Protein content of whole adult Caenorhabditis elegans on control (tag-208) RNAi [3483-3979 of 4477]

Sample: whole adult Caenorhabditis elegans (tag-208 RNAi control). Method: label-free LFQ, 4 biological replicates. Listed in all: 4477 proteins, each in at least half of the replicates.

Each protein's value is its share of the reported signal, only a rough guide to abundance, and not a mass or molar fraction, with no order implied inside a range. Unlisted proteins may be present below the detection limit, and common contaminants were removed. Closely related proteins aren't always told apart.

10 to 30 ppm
Gene,Protein name
abhd-3.1,ABHydrolase Domain containing homolog
asd-2,RNA-binding protein asd-2
attf-6,AT hook Transcription Factor family
C24H11.5,Gem-associated protein 7
C46C2.5,DUF19 domain-containing protein
CELE_DC2.5,"DeHydrogenases, Short chain"
CELE_K03B8.6,Uncharacterized protein
CELE_M01H9.3,Expressed conserved protein
CELE_Y17G9B.5,"Evolutionarily conserved signaling intermediate in Toll pathway, mitochondrial"
CELE_Y39A3CL.1,Minor tail protein
ckb-4,Choline Kinase B
cutc-1,Copper homeostasis protein cutC homolog
div-1,DNA polymerase alpha subunit B
glh-3,ATP-dependent RNA helicase glh-3
grld-1,Glutamate Receptor Level Decreased
haf-6,HAlF transporter (PGP related)
inx-13,Innexin
mdt-30,Glutamine/asparagine-rich protein mdt-30
meg-1,Protein meg-1
nep-1,Neprilysin-1
nsun-5,26S rRNA (cytosine-C(5))-methyltransferase nsun-5
rnp-7,RNP (RRM RNA binding domain) containing
rpb-8,"Probable DNA-directed RNA polymerases I, II, and III subunit RPABC3"
smg-3,MIF4G domain-containing protein
sqt-1,Cuticle collagen sqt-1
T23G5.2,CRAL-TRIO domain-containing protein T23G5.2
tps-1,"Alpha,alpha-trehalose-phosphate synthase [UDP-forming] 1"
trpp-6,TRansport Protein Particle
vps-24,Related to yeast Vacuolar Protein Sorting factor
ZK686.2,Putative ATP-dependent RNA helicase ZK686.2

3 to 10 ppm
Symbol,Description
3E324,WD repeat-containing protein 55
aap-1,Phosphoinositide 3-kinase adapter subunit
acs-2,Fatty Acid CoA Synthetase family
afd-1,AFaDin (Actin filament binding protein) homolog
alkb-8,ALKylated DNA repair protein AlkB homolog
aly-1,Ref/ALY RNA export adaptor family
apb-3,AP-3 complex subunit beta
arp-11,Actin-Related Proteins
ascc-1,Activating signal cointegrator 1 complex subunit 1 homolog
asp-14,ASpartyl Protease
aspm-1,Calponin-homology (CH) domain-containing protein
B0001.2,Uncharacterized protein
B0035.13,Fungal lipase-type domain-containing protein
B0222.5,BPTI/Kunitz inhibitor domain-containing protein
B0261.8,Uncharacterized protein
B0303.7,Uncharacterized protein B0303.7
B0310.1,Uncharacterized protein B0310.1
B0464.9,Probable protein phosphatase methylesterase 1
bigr-1,HAD family phosphatase
bir-1,Chromosomal passenger complex protein bir-1
bli-1,Cuticle collagen bli-1
blos-4,Biogenesis of lysosome-related organelles complex 1 subunit 4
blos-7,BLOC (Biogenesis of Lysosome-related Organelles Complex) and Related complexes subunit homolog
C01B10.6,EGF-like domain-containing protein
C01G5.5,NADP-dependent oxidoreductase domain-containing protein
C02C2.6,TIP41-like protein
C02F5.14,MBL fold metallo-hydrolase
C04F12.1,Piwi domain-containing protein
C05D11.5,Putative hydroxypyruvate isomerase
C07E3.9,Phospholipase A(2)
C14B1.12,Spliceosome-associated protein CWC15 homolog
C14B1.2,Conserved plasma membrane protein
C14B9.8,Probable phosphorylase b kinase regulatory subunit alpha
C15H9.4,Transmembrane and coiled-coil domains protein 2
C17H12.2,Mab-21 domain-containing protein
C18F10.7,Ankyrin repeat domain-containing protein
C23G10.7,Probable tRNA (uracil-O(2)-)-methyltransferase
C23G10.8,NADAR domain-containing protein
C23H4.3,Carboxylesterase type B domain-containing protein
C25A1.1,FAM192A/Fyv6 N-terminal domain-containing protein
C26C6.9,GOLD domain-containing protein
C27A7.5,asparaginase
C27B7.2,Phospholipid scramblase
C27F2.10,PCI domain-containing protein 2 homolog
C31H2.4,Putative protein C31H2.4
C31H5.6,BAAT/acyl-CoA thioester hydrolase protein
C33F10.12,"Phosphate carrier protein, mitochondrial"
C34F11.2,DUF4440 domain-containing protein
C35D10.10,Thioredoxin-related transmembrane protein 2 homolog
C36B7.6,Cleft lip and palate transmembrane protein 1 homolog
C37H5.13,Acyl-coenzyme A thioesterase 8
C43E11.12,Transcription factor TFIIIC triple barrel domain-containing protein
C46F11.4,RNA helicase
C47E8.4,Protein FAM50 homolog
C48B4.10,Uncharacterized protein C48B4.10
C49F8.3,Domain of unknown function DB domain-containing protein
C50D2.7,Probable ADP-dependent glucokinase
C50F2.4,DUF281 domain-containing protein
C56C10.7,Probable trafficking protein particle complex subunit 13 homolog
C56C10.9,45 kDa calcium-binding protein
cdk-11.1,Cyclin-dependent kinase 11.1
ceh-38,Homeobox protein ceh-38
ceh-60,Homeobox protein ceh-60
CELE_D1005.2,UTP--glucose-1-phosphate uridylyltransferase
CELE_D2005.7,NAM-associated domain-containing protein
CELE_D2023.6,ABC1 atypical kinase-like domain-containing protein
CELE_F07A5.2,Expressed conserved protein
CELE_F07C3.2,UPF0506 domain-containing protein
CELE_F08F8.9,Uncharacterized protein
CELE_F10B5.8,Integrator complex subunit 11
CELE_F11E6.7,CID domain-containing protein
CELE_F14D7.2,AF4/FMR2 family member lilli
CELE_F15B9.10,TPM domain-containing protein
CELE_F20D6.5,CHK kinase-like domain-containing protein
CELE_F23F1.7,Saposin B-type domain-containing protein
CELE_F25E5.8,Histidine-rich glycoprotein
CELE_F26A3.1,Lipid droplet-associated hydrolase
CELE_F27E5.7,DUF2147 domain-containing protein
CELE_F29B9.1,Protein-lysine N-methyltransferase CELE_F29B9.1
CELE_F32A7.4,"Methyltransferase-like protein 17, mitochondrial"
CELE_F33A8.4,CTCHY-type domain-containing protein
CELE_F35A5.1,Titin-like
CELE_F35E12.10,CUB-like domain-containing protein
CELE_F35H10.6,Spindle and kinetochore-associated protein 2
CELE_F39H11.1,Craniofacial development protein 1
CELE_F39H12.1,Pericentrin
CELE_F41H10.4,GRIP domain-containing protein
CELE_F42A10.9,Gamma-glutamylcyclotransferase family protein
CELE_F45F2.9,5'-deoxynucleotidase HDDC2
CELE_F46B6.5,LisH domain-containing protein
CELE_F47B3.5,Uncharacterized protein
CELE_F47G3.4,TIL domain-containing protein
CELE_F48D6.4,"28S ribosomal protein S36, mitochondrial"
CELE_F53F8.5,SAM domain-containing protein
CELE_F55B11.4,UPAR/Ly6 domain-containing protein
CELE_F55F3.2,Carboxylic ester hydrolase
CELE_F56B3.4,RNA polymerase II-associated protein 1 N-terminal domain-containing protein
CELE_F56C11.3,Sulfhydryl oxidase
CELE_F56G4.4,U1-type domain-containing protein
CELE_F57B10.5,GOLD domain-containing protein
CELE_F58B3.6,Interferon-related developmental regulator N-terminal domain-containing protein
CELE_F58D5.7,Uncharacterized protein
CELE_H06H21.11,Uncharacterized protein
CELE_H20J04.9,Methyltransferase domain-containing protein
CELE_H21P03.2,Non-structural maintenance of chromosomes element 4
CELE_H28G03.1,RRM domain-containing protein
CELE_H35B03.1,START domain-containing protein
CELE_K01D12.9,Secreted protein
CELE_K02C4.5,FCH domain-containing protein
CELE_K03B4.1,Seryl-tRNA synthetase
CELE_K08C7.6,GLPGLI family protein
CELE_K11D2.5,Mitochondrial transcription termination factor family protein
CELE_K11H12.8,Growth hormone-inducible transmembrane protein
CELE_M01F1.4,Transmembrane protein 245
CELE_M04C9.3,Pyroglutamyl-peptidase 1
CELE_M116.5,Calponin homology domain-containing protein
CELE_R02F11.3,Cation efflux protein cytoplasmic domain-containing protein
CELE_R04D3.2,Uncharacterized protein
CELE_R05D11.9,Sphingomyelin phosphodiesterase 4
CELE_R05H10.3,Dot/Icm T4SS effector
CELE_R07E5.11,Intraflagellar transport protein 46 homolog
CELE_R07E5.15,Major sperm protein
CELE_R08F11.1,Non-lysosomal glucosylceramidase
CELE_R10H10.3,CUB domain-containing protein
CELE_R119.2,Aminopeptidase P N-terminal domain-containing protein
CELE_R11G1.6,C2 domain-containing protein
CELE_R11H6.5,DZF domain-containing protein
CELE_R74.8,RING-type domain-containing protein
CELE_T02E1.2,Fungal_trans domain-containing protein
CELE_T03F7.7,CRAL-TRIO domain-containing protein
CELE_T03G11.6,DREV methyltransferase
CELE_T04B2.3,Shieldin complex subunit 1
CELE_T06D8.9,Store-operated calcium entry-associated regulatory factor
CELE_T07A9.10,Syntaxin-binding protein 1
CELE_T07D4.5,P53 and DNA damage-regulated protein 1
CELE_T07F8.4,ELM2 domain-containing protein
CELE_T08B1.1,Major facilitator superfamily (MFS) profile domain-containing protein
CELE_T08B6.4,Endo/exonuclease/phosphatase domain-containing protein
CELE_T09B4.2,Torsin-1B
CELE_T10E9.4,Domain of unknown function DX domain-containing protein
CELE_T10F2.2,Mitochondrial ornithine transporter 1
CELE_T10H9.8,EF-hand domain-containing protein
CELE_T11B7.5,Secreted protein
CELE_T20B3.1,Choline/carnitine acyltransferase domain-containing protein
CELE_T20D4.10,T20D4.11-like domain-containing protein
CELE_T21B6.3,Apple domain-containing protein
CELE_T21D12.12,BPTI/Kunitz inhibitor domain-containing protein
CELE_T23F4.2,Uncharacterized protein
CELE_T24H7.3,GSKIP domain-containing protein
CELE_W02H5.2,Uncharacterized protein
CELE_W03A5.6,Protein kinase domain-containing protein
CELE_W04E12.7,Nucleoside-diphosphate kinase
CELE_W05F2.6,RRM domain-containing protein
CELE_W09G3.7,Williams-Beuren syndrome chromosomal region 16 protein
CELE_Y105C5A.8,DUF19 domain-containing protein
CELE_Y105C5B.15,Purple acid phosphatase
CELE_Y105E8A.20,"Methionine--tRNA ligase, mitochondrial"
CELE_Y111B2A.2,Mitochondrial cytochrome c oxidase subunit VIc/VIIs domain-containing protein
CELE_Y119D3B.21,Protein KRI1 homolog
CELE_Y17G7B.12,RNA exonuclease 4
CELE_Y17G7B.17,Myeloid leukemia factor
CELE_Y18H1A.4,Histidine phosphatase family protein
CELE_Y37H2A.14,Transmembrane protein
CELE_Y39B6A.3,"Iron-sulfur cluster assembly 1 homolog, mitochondrial"
CELE_Y39B6A.42,Uncharacterized protein
CELE_Y41D4A.6,"Glutamyl-tRNA(Gln) amidotransferase subunit A, mitochondrial"
CELE_Y43F8C.5,SCP domain-containing protein
CELE_Y47D9A.1,Nucleotidyl transferase domain-containing protein
CELE_Y48B6A.13,Diphosphomevalonate decarboxylase
CELE_Y48C3A.12,Serine-rich adhesin for platelets
CELE_Y48E1B.2,G domain-containing protein
CELE_Y48E1C.4,SnoaL-like domain-containing protein
CELE_Y48G10A.4,INTegrator complex Subunit homolog
CELE_Y48G1C.9,Sm domain-containing protein
CELE_Y48G9A.9,Tyrosine-protein phosphatase
CELE_Y49E10.21,RAD50-interacting protein 1
CELE_Y49E10.4,protein disulfide-isomerase
CELE_Y50D4C.5,Drf_GBD domain-containing protein
CELE_Y51F10.7,MD-2-related lipid-recognition domain-containing protein
CELE_Y53C12A.3,Protein YIPF
CELE_Y53G8AR.8,ATP synthase subunit s-like protein
CELE_Y54E10A.12,PH domain-containing protein
CELE_Y56A3A.31,SOSS complex subunit A homolog
CELE_Y56A3A.6,WH2 domain-containing protein
CELE_Y57G11C.43,Protein KTI12 homolog
CELE_Y57G11C.9,RRM domain-containing protein
CELE_Y59A8B.12,MATH domain-containing protein
CELE_Y60A3A.21,Conserved secreted protein
CELE_Y65A5A.2,Glycoprotein
CELE_Y66D12A.6,Uncharacterized protein
CELE_Y66D12A.8,STING ER exit protein
CELE_Y67H2A.7,Peptidase M3A/M3B catalytic domain-containing protein
CELE_Y69A2AR.16,Exportin-4
CELE_Y69A2AR.19,Protein-tyrosine-phosphatase
CELE_Y71H2AM.1,Probable tRNA N6-adenosine threonylcarbamoyltransferase
CELE_Y71H2AM.9,"Proton-coupled zinc antiporter SLC30A9, mitochondrial"
CELE_Y71H2B.4,Lipoprotein
CELE_Y75B8A.24,1-phosphatidylinositol 4-kinase
CELE_Y80D3A.9,DUF833-domain-containing protein
CELE_Y94H6A.3,PRP16
CELE_ZC21.3,Prion-like-(Q/N-rich)-domain-bearing protein
CELE_ZC328.3,VASt domain-containing protein
CELE_ZC477.3,Coiled-coil domain-containing protein 51
CELE_ZK1055.6,Protein F37C4.5
CELE_ZK228.4,N-acetyltransferase domain-containing protein
CELE_ZK470.2,Growth-regulating factor
CELE_ZK616.3,CHCH domain-containing protein
cex-1,Calexcitin-1
clec-146,C-type LECtin
clec-48,C-type LECtin
clec-51,C-type LECtin
clec-65,C-type LECtin
clpf-1,Protein clpf-1
cnnm-1,Metal transporter cnnm-1
coa-3,Cytochrome Oxidase Assembly subunits
cogc-4,Conserved oligomeric Golgi complex subunit 4
cox-7c,Cytochrome OXidase assembly protein
cpin-1,CyPIN (Guanine aminohydrolase) homolog
cpna-2,Copine family protein 2
cpsf-1,Probable cleavage and polyadenylation specificity factor subunit 1
ctb-1,Cytochrome b
ctsa-4.1,Serine carboxypeptidase ctsa-4.1
cul-4,Cullin-4
cul-5,Cullin-5
cwf-19L1,CWF19-like protein 1 homolog
cyc-2.2,Probable cytochrome c 2.2
cyk-1,CYtoKinesis defect
cyp-37a1,CYtochrome P450 family
denn-4,DENN domain type RAB GEF
dhps-1,Deoxyhypusine synthase
dhs-1,"DeHydrogenases, Short chain"
dhs-20,"DeHydrogenases, Short chain"
dnj-22,DNaJ domain (Prokaryotic heat shock protein)
dpff-1,Zinc finger protein dpff-1
dpl-1,Transcription factor dpl-1
dpy-4,DumPY: shorter than wild-type
drap-1,DRAP1 corepressor homolog
drr-1,Dietary Restriction Response (WT but not eat-2 lifespan increased)
dus-2,DihydroUridine Synthase two homolog
E02H1.5,Uncharacterized protein E02H1.5
eaf-1,ELL Associated Factor homolog
eat-17,Rab GTPase-activating protein eat-17
efa-6,Exchange factor for Arf-6
efhd-1,EF HanD calcium binding protein
efr-3,Protein EFR3 homolog
elo-3,Putative fatty acid elongase 3
emc-5,EMC Endoplasmic Membrane protein Complex (Yeast EMC) homolog
endu-1,Endoribonuclease endu-1
endu-2,"ENDonuclease, poly(U) specific"
ent-2,Equilibrative Nucleoside Transporter
ergo-1,Piwi-like protein ergo-1
erl-1,Erlin
etc-1,E3 ubiquitin-protein ligase etc-1
exc-13,Excretory canal abnormal exc-13
exl-1,Chloride intracellular channel exl-1
exoc-8,EXOCyst component
exos-4.1,Putative exosome complex component RRP41
exos-8,EXOSome (Multiexonuclease complex) component
exos-9,EXOSome (Multiexonuclease complex) component
F10D7.3,Uncharacterized monothiol glutaredoxin F10D7.3
F25G6.8,Signal recognition particle 14 kDa protein
F37A4.1,Uncharacterized protein F37A4.1
F42H10.2,Uncharacterized protein F42H10.2
F54C8.1,Probable 3-hydroxyacyl-CoA dehydrogenase F54C8.1
faah-2,Fatty Acid Amide Hydrolase homolog
fcho-1,FCH domain Only (FCH stands for Fes/CIP4 homology domain)
fcp-1,RNA polymerase II subunit A C-terminal domain phosphatase
flp-33,FMRF-Like Peptide
fmo-3,Flavin-containing monooxygenase
fmo-4,Flavin-containing monooxygenase
fubl-3,K Homology domain-containing protein
fusm-2,Mitochondrial elongation factor G2
gad-3,Probable aldehyde oxidase gad-3
gba-1,Putative glucosylceramidase 1
gex-3,Membrane-associated protein gex-3
gla-3,C3H1-type domain-containing protein
gld-3,Defective in germ line development protein 3
gln-1,GLutamiNe synthetase (Glutamate-ammonia ligase)
gna-1,Glucosamine 6-phosphate N-acetyltransferase
gna-2,Glucosamine phosphate N-Acetyl transferase
gpcp-2,Putative glycerophosphocholine phosphodiesterase GPCPD1 homolog 2
grl-7,GRound-Like (Grd related)
gst-38,Glutathione S-Transferase
gst-43,Glutathione S-Transferase
haf-2,HAlF transporter (PGP related)
hap-1,Inosine triphosphate pyrophosphatase
herc-1,HECT and RCC domain E3 ubiquitin ligase
hid-1,High temperature-Induced Dauer formation
hil-2,Histone H1.2
hmg-4,FACT complex subunit SSRP1-A
hmp-2,Beta-catenin-like protein hmp-2
hpo-11,Protein kinase domain-containing protein
hpo-5,GPI transamidase component PIG-S
hsf-1,Heat shock transcription factor hsf-1
htp-1,Him-Three Paralog
hum-4,"Heavy chain, Unconventional Myosin"
hum-5,"Heavy chain, Unconventional Myosin"
iars-2,Isoleucyl Amino-acyl tRNA Synthetase
ifc-2,Intermediate filament protein ifc-2
iglr-2,Immunoglobulin domain and leucine-rich repeat-containing protein 2
ina-1,Integrin alpha ina-1
inx-8,Innexin-8
jmjd-1.2,Lysine-specific demethylase 7 homolog
K07E1.1,Probable inactive acireductone dioxygenase 2
kbp-2,KNL (Kinetochore null) Binding Protein
klp-16,Kinesin-like protein
lact-3,Beta-LACTamase domain containing
lid-1,Abhydrolase domain-containing protein lid-1
lin-13,Zinc finger protein lin-13
lin-24,CABIT domain-containing protein
lin-33,Ras-associating domain-containing protein
lin-35,Retinoblastoma-like protein homolog lin-35
lin-66,GATA-type domain-containing protein
lipl-7,Lipase
lnp-1,Endoplasmic reticulum junction formation protein lunapark-1
lpd-2,LiPid Depleted
lys-8,LYSozyme
madd-3,Probable dual specificity protein kinase madd-3
mage-1,Melanoma-Associated-antiGEn homolog
mat-2,Anaphase-promoting complex subunit 1
mbl-1,Muscleblind-like protein
mdt-10,Mediator of RNA polymerase II transcription subunit 10
mel-11,cGMP-dependent protein kinase interacting domain-containing protein
mep-1,MOG interacting and ectopic P-granules protein 1
mesp-1,MEiotic SPindle
met-2,Histone-lysine N-methyltransferase met-2
mlc-6,Myosin Light Chain
mlst-8,"Mtor (MTOR) associated protein, LST8 homolog"
mlt-3,SAM domain-containing protein
moc-2,MOlybdenum Cofactor biosynthesis
mre-11,Double-strand break repair protein mre-11
mrpl-11,Large ribosomal subunit protein uL11m
mrpl-21,"Mitochondrial Ribosomal Protein, Large"
mrpl-32,Large ribosomal subunit protein bL32m
mrpl-35,Large ribosomal subunit protein bL35m
mrpl-38,"Mitochondrial Ribosomal Protein, Large"
mtm-3,"Phosphatidylinositol-3,5-bisphosphate 3-phosphatase MTMR3"
mtp-18,Mitochondrial fission process protein 1
natc-2,N-alpha-AcetylTransferase C complex subunit
ncbp-2,Nuclear cap-binding protein subunit 2
nduo-1,NADH-ubiquinone oxidoreductase chain 1
nep-2,Neprilysin-2
nhr-49,Nuclear hormone receptor family member nhr-49
nhx-2,Na(+)/H(+) exchanger protein 2
npp-18,Nucleoporin SEH1
npp-22,Nucleoporin ndc-1
nsun-4,5-cytosine rRNA methyltransferase nsun-4
obr-4,Oxysterol-binding protein
otub-3,OTUBain deubiquitylating protease homolog
paf-2,Platelet-activating factor acetylhydrolase homolog 2
parg-1,Poly(ADP-ribose) glycohydrolase 1
parn-2,PARN (Poly(A)-specific RiboNuclease) homolog
pcf-11,Polyadenylation and cleavage factor homolog 11
pch-2,Putative pachytene checkpoint protein 2
pcp-2,Prolyl Carboxy Peptidase like
pdpr-1,Pyruvate Dehydrogenase Phosphatase Regulatory subunit
pdxk-1,Putative pyridoxal kinase
pfs-2,pre-mRNA 3' end processing protein pfs-2
phm-2,Pharyngeal muscle protein 2
pho-5,Putative acid phosphatase 5
pifk-1,PhosphoInositide Four Kinase (PI-4 Kinase)
pix-1,PIX (PAK (p21-activated kinase) Interacting eXchange factor) homolog
pkc-3,Protein kinase C-like 3
plpp-1.1,PhosphoLipid PhosPhatase homolog
pmr-1,Calcium-transporting ATPase
pnc-1,Pyrazinamidase and NiCotinamidase
pnk-4,Pantothenate kinase
pos-1,RNA-binding protein pos-1
pot-2,Protection of telomeres homolog 2
pro-2,Nucleolar complex protein 2 homolog
prp-4,Yeast PRP (Splicing factor) related
prp-40,WW domain-containing protein ZK1098.1
prx-3,PeRoXisome assembly factor
psd-1,"Phosphatidylserine decarboxylase proenzyme, mitochondrial"
psf-1,Probable DNA replication complex GINS protein PSF1
psf-3,"PSF (Yeast Partner of Sld Five) conserved replication factor, GINS complex"
ptp-2,Tyrosine-protein phosphatase non-receptor type ptp-2
ptrn-1,Patronin (microtubule-binding protein) homolog
R04B3.2,Putative N(4)-(beta-N-acetylglucosaminyl)-L-asparaginase
R05G6.4,Nitric oxide synthase-interacting protein homolog
R08D7.5,Uncharacterized calcium-binding protein R08D7.5
R09H10.3,Probable 5-hydroxyisourate hydrolase R09H10.3
R166.3,Uncharacterized protein R166.3
rab-39,Ras-related protein rab-39
rad-50,DNA repair protein rad-50
ras-2,GTP binding protein
rbc-1,RaBConnectin related
rbm-42,RNA Binding Motif protein homolog
rep-1,Rab proteins geranylgeranyltransferase component A 1
rfc-1,Replication factor C subunit 1
rgr-1,Mediator of RNA polymerase II transcription subunit 14
rig-3,Neuronal immunoglobulin domain-containing protein rig-3
rilp-1,RILP (Rab7-Interacting Lysosomal Protein) homolog
rrp-8,Ribosomal RNA-processing protein 8
rsd-2,RSD-2 domain-containing protein
sas-7,Spindle assembly abnormal protein 7
scd-1,Suppressor of Constitutive Dauer formation
sec-10,Exocyst complex component 5
selt-1.1,Thioredoxin reductase-like selenoprotein T homolog selt-1.1
set-30,SET (Trithorax/polycomb) domain containing
sid-3,Tyrosine-protein kinase sid-3
sig-7,Peptidyl-prolyl cis-trans isomerase sig-7
skat-1,Probable amino acid transporter skat-1
sld-5,DNA replication complex GINS protein SLD5
smd-1,S-adenosylmethionine decarboxylase proenzyme
smg-4,Suppressor with Morphological effect on Genitalia
smg-6,Suppressor with Morphological effect on Genitalia
smn-1,SMN (Human Survival Motor Neuron gene) homolog
sna-2,Small Nuclear RNA (snRNA) Associated protein
snrp-40.1,Small Nuclear RibonucleoProtein homolog
snrp-40.2,Small Nuclear RibonucleoProtein homolog
sod-4,Extracellular superoxide dismutase [Cu-Zn]
spas-1,Spastin homolog
spe-11,Spermatocyte protein spe-11
spe-48,UBA domain-containing protein
spn-4,PIP-1
src-1,Tyrosine protein-kinase src-1
ssup-72,RNA polymerase II subunit A C-terminal domain phosphatase ssup-72
sup-17,Disintegrin and metalloproteinase domain-containing protein 10 homolog
swsn-7,SWI/SNF chromatin remodeling complex subunit swsn-7
swsn-9,SWI/SNF nucleosome remodeling complex component
syp-3,Synaptonemal complex protein 3
T01G9.2,PHAF1 protein T01G9.2
taf-13,TAF (TBP-associated transcription factor) family
taf-9,Transcription initiation factor TFIID subunit 9
tag-261,Sjogren's Syndrome Nuclear Autoantigen
tag-353,Ubiquitin-like domain-containing protein
tat-5,Probable phospholipid-transporting ATPase tat-5
tbc-2,TBC (Tre-2/Bub2/Cdc16) domain family
tdc-1,Tyrosine decarboxylase
thn-2,THaumatiN family
thoc-2,THO Complex (Transcription factor/nuclear export) subunit
tin-9.1,Mitochondrial import inner membrane translocase subunit Tim9
ttr-3,Transthyretin-like protein 3
ttr-50,TransThyretin-Related family domain
ubc-25,Ubiquitin-conjugating enzyme E2 25
uda-1,Nucleoside-diphosphatase uda-1
ugt-29,UDP-GlucuronosylTransferase
ugt-45,UDP-GlucuronosylTransferase
ugt-50,Putative UDP-glucuronosyltransferase ugt-50
ugt-60,Putative UDP-glucuronosyltransferase ugt-60
ulp-1,Sentrin-specific protease
ulp-2,Ubiquitin-like protease 2
unc-61,Septin
unc-69,Short coiled-coil domain-containing protein UNC-69 splice variant T07A5.6b
unc-73,Guanine nucleotide exchange factor UNC-73A
vacl-14,VAC (Yeast VACuole morphology)-Like
vars-1,Valyl Amino-acyl tRNA Synthetase
vps-22,Vacuolar-sorting protein SNF8
W09C3.4,Probable DNA-directed RNA polymerase III subunit RPC6
wnk-1,Serine/threonine-protein kinase WNK
wrb-1,WRB (Human W(Tryptophan)-Rich Basic nuclear protein) homolog
wsp-1,WASP (Actin cytoskeleton modulator) homolog
xpd-1,XPD (Xeroderma Pigmentosum complementation group D) related
Y17G7B.18,Probable RNA methyltransferase Y17G7B.18
Y39B6A.34,"COA8 family protein Y39B6A.34, mitochondrial"
Y45G12B.2,Zinc finger protein-like 1 homolog
Y48A5A.1,Protein SHQ1 homolog
yif-1,YIP1-Interacting Factor homolog
zhit-3,"Zinc finger, HIT-type"
zipt-2.4,"Zrt (ZRT), Irt-(IRT-) like Protein Transporter"
zipt-9,"Zrt (ZRT), Irt-(IRT-) like Protein Transporter"
ZK1127.5,Probable RNA 3'-terminal phosphate cyclase-like protein
ZK1320.2,Uncharacterized protein ZK1320.2
ZK512.8,Uncharacterized protein ZK512.8
ZK688.5,Uncharacterized protein ZK688.5
ZK856.11,Probable RNA-binding protein EIF1AD